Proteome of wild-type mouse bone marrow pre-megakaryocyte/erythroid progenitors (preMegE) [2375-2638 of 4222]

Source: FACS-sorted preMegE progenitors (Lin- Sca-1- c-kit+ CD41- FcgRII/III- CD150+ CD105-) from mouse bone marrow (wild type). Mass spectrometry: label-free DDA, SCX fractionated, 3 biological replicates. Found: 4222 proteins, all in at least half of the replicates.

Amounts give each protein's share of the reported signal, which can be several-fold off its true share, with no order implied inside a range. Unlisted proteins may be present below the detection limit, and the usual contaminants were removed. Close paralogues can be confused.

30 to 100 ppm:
Ankyrin repeat and LEM domain-containing protein 2 (Ankle2); Damage-control phosphatase ARMT1 (Armt1); ATPase family AAA domain-containing protein 2 (Atad2); BAG family molecular chaperone regulator 5 (Bag5); Cyclin-dependent kinase 5 (Cdk5); Centrosomal protein 43 (Cep43); Chromodomain-helicase-DNA-binding protein 1 (Chd1); CCR4-NOT transcription complex subunit 9 (Cnot9); Ubiquinone biosynthesis protein COQ9, mitochondrial (Coq9); Quinone oxidoreductase-like protein 1 (Cryzl1); Probable ATP-dependent RNA helicase DDX10 (Ddx10); Cytoplasmic dynein 1 light intermediate chain 2 (Dync1li2); Enoyl-CoA delta isomerase 2 (Eci2); Exosome complex component RRP4 (Exosc2); FAS-associated death domain protein (Fadd).
Protein FAM114A2 (Fam114a2); Protein FAM136A (Fam136a); Forkhead box protein P1 (Foxp1); Guanine nucleotide-binding protein-like 1 (Gnl1); Golgin subfamily A member 3 (Golga3); G patch domain-containing protein 8 (Gpatch8); G-patch domain and KOW motifs-containing protein (Gpkow); HBS1-like protein (Hbs1l); Hexokinase-2 (Hk2); Estradiol 17-beta-dehydrogenase 11 (Hsd17b11); Insulin-like growth factor 1 receptor (Igf1r); Leucine-rich repeat and WD repeat-containing protein 1 (LRWD1); Protein LSM14 homolog A (Lsm14a); Mitogen-activated protein kinase kinase kinase kinase 1 (Map4k1); N(6)-adenosine-methyltransferase catalytic subunit METTL3 (Mettl3).
Large ribosomal subunit protein bL19m (Mrpl19); Small ribosomal subunit protein uS9m (Mrps9); Nuclear cap-binding protein subunit 3 (Ncbp3); Protein NipSnap homolog 1 (Nipsnap1); Protein NipSnap homolog 2 (Nipsnap2); Deaminated glutathione amidase (Nit1); Histone-lysine N-methyltransferase, H3 lysine-36 specific (Nsd1); Prefoldin subunit 1 (Pfdn1); DNA-directed RNA polymerase II subunit RPB4 (Polr2d); Proteasome assembly chaperone 2 (Psmg2); Small ribosomal subunit protein mS39 (Ptcd3); Probable RNA-binding protein 19 (Rbm19); RNA-binding protein 7 (Rbm7); Reticulocalbin-1 (Rcn1); Raftlin (Rftn1).
Active regulator of SIRT1 (Rps19bp1); Replication termination factor 2 (Rtf2); C-Jun-amino-terminal kinase-interacting protein 4 (Spag9); Spindlin-1 (Spin1); Syntaxin-2 (Stx2); TATA-box binding protein associated factor 4 (Taf4); Transcription initiation factor TFIID subunit 9 (Taf9); Threonine--tRNA ligase, mitochondrial (Tars2); Telomeric repeat-binding factor 2 (Terf2); Speckle targeted PIP5K1A-regulated poly(A) polymerase (Tut1); Ubiquitin conjugation factor E4 B (Ube4b); Ubiquitin recognition factor in ER-associated degradation protein 1 (Ufd1); Protein unc-13 homolog D (Unc13d); Vesicle-associated membrane protein 3 (Vamp3); Exportin-7 (Xpo7).
YTH domain-containing protein 1 (Ythdc1); Zinc finger matrin-type protein 2 (Zmat2); Zinc finger MYM-type protein 3 (Zmym3); DBIRD complex subunit ZNF326 (Znf326).

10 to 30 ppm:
AP2-associated protein kinase 1 (Aak1); Mth938 domain-containing protein (Aamdc); Adhesion G protein-coupled receptor E5 (Adgre5); Anaphase-promoting complex subunit 7 (Anapc7); Serine/threonine-protein phosphatase 6 regulatory ankyrin repeat subunit B (Ankrd44); AP-2 complex subunit mu (Ap2m1); AP-3 complex subunit delta-1 (Ap3d1); RNA helicase aquarius (Aqr); Brefeldin A-inhibited guanine nucleotide-exchange protein 2 (Arfgef2).
Arfaptin-1 (Arfip1); Cysteine protease ATG4B (Atg4b); Ubiquitin-like modifier-activating enzyme ATG7 (Atg7); V-type proton ATPase subunit C 1 (Atp6v1c1); Ataxin-3 (Atxn3); BH3-interacting domain death agonist (Bid); UPF0696 protein C11orf68 homolog (Bles03); RecQ-like DNA helicase BLM (Blm); Lys-63-specific deubiquitinase BRCC36 (Brcc3).
BRO1 domain-containing protein BROX (Brox); Calcium/calmodulin-dependent protein kinase type II subunit gamma (Camk2g); Caspase-1 (Casp1); CD48 antigen (Cd48); Centrin-3 (Cetn3); Cholesin (Chlsn); Charged multivesicular body protein 1a (Chmp1a); Putative lipid scramblase CLPTM1 (Clptm1); ATP-dependent clpX-like chaperone, mitochondrial (Clpx).
Clathrin light chain B (Cltb); CCR4-NOT transcription complex subunit 10 (Cnot10); Cytochrome c oxidase assembly factor 3 homolog, mitochondrial (Coa3); Bifunctional coenzyme A synthase (Coasy); Collagen alpha-2(I) chain (Col1a2); Casein kinase I isoform alpha (Csnk1a1); Cystatin-F (Cst7); CTD small phosphatase-like protein 2 (Ctdspl2); Cullin-4A (Cul4a).
Copper homeostasis protein cutC homolog (Cutc); Spliceosome-associated protein CWC15 homolog (Cwc15); CXXC-type zinc finger protein 1 (Cxxc1); Cytochrome c, somatic (Cycs); L-xylulose reductase (Dcxr); Probable ATP-dependent RNA helicase DDX49 (Ddx49); ATP-dependent RNA helicase DDX50 (Ddx50); ATP-dependent RNA helicase DDX51 (Ddx51); Probable ATP-dependent RNA helicase DDX52 (Ddx52).
Pre-mRNA-splicing factor ATP-dependent RNA helicase DHX16 (Dhx16); ATP-dependent RNA helicase DHX29 (Dhx29); DEAH (Asp-Glu-Ala-His) box polypeptide 37 (Dhx37); Dystrophin (Dmd); Dedicator of cytokinesis protein 7 (Dock7); Developmentally-regulated GTP-binding protein 2 (Drg2); Interferon-induced, double-stranded RNA-activated protein kinase (Eif2ak2); Translation initiation factor eIF2B subunit delta (Eif2b4); Elongin-A (Eloa).
Alpha-endosulfine (Ensa); Mammalian ependymin-related protein 1 (Epdr1); Exocyst complex component 7 (Exoc7); Protein FAM76B (Fam76b); Protein FAM98A (Fam98a); Fibronectin (Fn1); Formin-binding protein 4 (Fnbp4); Glutamine amidotransferase-like class 1 domain-containing protein 1 (Gatd1); 1,4-alpha-glucan-branching enzyme (Gbe1).
Glycine cleavage system H protein, mitochondrial (Gcsh); Glutamine synthetase (Glul); Predicted gene 14391 (Gm6710); Glucocorticoid modulatory element-binding protein 1 (Gmeb1); Guanine nucleotide-binding protein G(q) subunit alpha (Gnaq); Guanine nucleotide-binding protein G(I)/G(S)/G(O) subunit gamma-2 (Gng2); Glucosamine-6-phosphate deaminase 1 (Gnpda1); Guanylate kinase (Guk1); Histone deacetylase 7 (Hdac7).
Haloacid dehalogenase-like hydrolase domain-containing protein 2 (Hdhd2); 3'-5' exoribonuclease HELZ2 (Helz2); Probable E3 ubiquitin-protein ligase HERC4 (Herc4); Protein HEXIM1 (Hexim1); Adenosine 5'-monophosphoramidase HINT2 (Hint2); High mobility group protein 20A (Hmg20a); Integrator complex subunit 11 (Ints11); Integrator complex subunit 7 (Ints7); Interferon-stimulated gene 20 kDa protein (Isg20).
Kinesin-like protein KIF11 (Kif11); La-related protein 4 (Larp4); La-related protein 4B (Larp4b); Mitogen-activated protein kinase 3 (Mapk3); Serine/threonine-protein kinase MARK2 (Mark2); Mitochondrial antiviral-signaling protein (Mavs); Myc-associated zinc finger protein (Maz); tRNA (guanine-N(7)-)-methyltransferase (Mettl1); Mannose-6-phosphate isomerase (Mpi).
Large ribosomal subunit protein uL11m (Mrpl11); Protein misato homolog 1 (Msto1); Metallothionein-2 (Mt2); 5-formyltetrahydrofolate cyclo-ligase (Mthfs); Metaxin-1 (Mtx1); Myeloid-derived growth factor (Mydgf); Myosin-1 (Myh1); N-alpha-acetyltransferase 25, NatB auxiliary subunit (Naa25); N-acylneuraminate-9-phosphatase (Nanp).
Nck-associated protein 1-like (Nckap1l); Nuclear receptor coactivator 2 (Ncoa2); Nicastrin (Ncstn); NADH dehydrogenase [ubiquinone] 1 alpha subcomplex subunit 2 (Ndufa2); NADH dehydrogenase [ubiquinone] 1 alpha subcomplex subunit 6 (Ndufa6); NADH dehydrogenase [ubiquinone] iron-sulfur protein 2, mitochondrial (Ndufs2); NADH dehydrogenase [ubiquinone] iron-sulfur protein 3, mitochondrial (Ndufs3); Nuclear factor 1 X-type (Nfix); Neuroguidin (Ngdn).
Protein Niban 2 (Niban2); NIF3-like protein 1 (Nif3l1); Nischarin (Nisch); Nucleolar complex protein 4 homolog (Noc4l); Polynucleotide 5'-hydroxyl-kinase NOL9 (Nol9); Nucleolar protein 9 (Nop9); 28S rRNA (cytosine-C(5))-methyltransferase (Nsun5); 7-methylguanosine phosphate-specific 5'-nucleotidase (Nt5c3b); Cytosolic Fe-S cluster assembly factor NUBP2 (Nubp2).
Nucleoporin Nup43 (Nup43); Oxysterol-binding protein-related protein 1 (Osbpl1a); Protein-arginine deiminase type-2 (Padi2); Platelet-activating factor acetylhydrolase 2, cytoplasmic (Pafah2); mRNA (2'-O-methyladenosine-N(6)-)-methyltransferase (Pcif1); Peroxisomal targeting signal 1 receptor (Pex5); Phosphoacetylglucosamine mutase (Pgm3); PHD finger protein 14 (Phf14); Mitochondrial-processing peptidase subunit beta (Pmpcb).
DNA polymerase epsilon subunit 3 (Pole3); DNA-directed RNA polymerase I subunit RPA49 (Polr1e); Calcineurin subunit B type 1 (Ppp3r1); Palmitoyl-protein thioesterase 1 (Ppt1); 5'-AMP-activated protein kinase subunit beta-1 (Prkab1); 5'-AMP-activated protein kinase subunit gamma-1 (Prkag1); Proline dehydrogenase 1, mitochondrial (Prodh); Prolyl-tRNA synthetase associated domain-containing protein 1 (Prorsd1); Prostaglandin reductase-3 (Ptgr3).
Guanine nucleotide exchange factor MSS4 (Rabif); RNA-binding protein 4 (Rbm4); RalBP1-associated Eps domain-containing protein 1 (Reps1); RNA exonuclease 4 (Rexo4); Receptor-interacting serine/threonine-protein kinase 1 (Ripk1); Ribonuclease H2 subunit C (Rnaseh2c); Pseudouridylate synthase RPUSD2 (Rpusd2); Ribosomal RNA-processing protein 8 (Rrp8); SR-related CTD-associated factor 11 (Scaf11).
Secernin-2 (Scrn2); SCY1-like protein 2 (Scyl2); Protein transport protein Sec16A (Sec16a); Histone-lysine N-methyltransferase SETD2 (Setd2); Histone-lysine N-methyltransferase SETDB1 (Setdb1); Superkiller complex protein 2 (Skic2); Neutral amino acid transporter B(0) (Slc1a5); Electrogenic aspartate/glutamate antiporter SLC25A12, mitochondrial (Slc25a12); Mitochondrial carnitine/acylcarnitine carrier protein (Slc25a20).
Slc35a4; Structural maintenance of chromosomes protein 6 (Smc6); Sorting nexin-9 (Snx9); Transcription factor Sp3 (Sp3); Splicing regulatory glutamine/lysine-rich protein 1 (Srek1); Serine/arginine-rich splicing factor 10 (Srsf10); Microtubule nucleation factor SSNA1 (Ssna1); Syntaxin-7 (Stx7); Surfeit locus protein 2 (Surf2).
Pre-mRNA-splicing factor SYF2 (Syf2); Transforming acidic coiled-coil-containing protein 1 (Tacc1); TAF15 RNA polymerase II, TATA box binding protein (TBP)-associated factor (Taf15); TBC1 domain family member 5 (Tbc1d5); Transcription factor E2-alpha (Tcf3); Tyrosyl-DNA phosphodiesterase 1 (Tdp1); Tudor domain-containing protein 3 (Tdrd3); Very-long-chain enoyl-CoA reductase (Tecr); Protein-glutamine gamma-glutamyltransferase 2 (Tgm2).
Cytotoxic granule-associated RNA binding protein 1 (Tia1); Mitochondrial import inner membrane translocase subunit Tim23 (Timm23); Mitochondrial import inner membrane translocase subunit Tim8 B (Timm8b); Transducin-like enhancer protein 3 (Tle3); Transmembrane 9 superfamily member 4 (Tm9sf4); Transmembrane protein 214 (Tmem214); Protein disulfide-isomerase TMX3 (Tmx3); DNA topoisomerase 2-binding protein 1 (Topbp1); Tumor necrosis factor receptor type 1-associated DEATH domain protein (Tradd).
TRAF3-interacting JNK-activating modulator (Traf3ip3); Tetratricopeptide repeat protein 27 (Ttc27); Tetratricopeptide repeat protein 33 (Ttc33); Tubulin gamma-1 chain (Tubg1/Tubg2); Thymidylate synthase (Tyms); Ubiquitin-associated and SH3 domain-containing protein A (Ubash3a); Ubiquitin-like protein 4A (Ubl4a); Ubiquitin-like protein 5 (Ubl5); UBX domain-containing protein 1 (Ubxn1).
Uridine-cytidine kinase 2 (Uck2); RING finger protein unkempt homolog (Unk); Nucleolar pre-ribosomal-associated protein 1 (Urb1); Probable U3 small nucleolar RNA-associated protein 11 (Utp11); Vesicle-associated membrane protein-associated protein B (Vapb); Vacuolar protein sorting-associated protein 37B (Vps37b); tRNA (34-2'-O)-methyltransferase regulator WDR6 (Wdr6); Serine/threonine-protein kinase WNK1 (Wnk1); AN1-type zinc finger protein 6 (Zfand6).
Zinc finger MYM-type protein 4 (Zmym4); Outer kinetochore KNL1 complex subunit ZWINT (Zwint).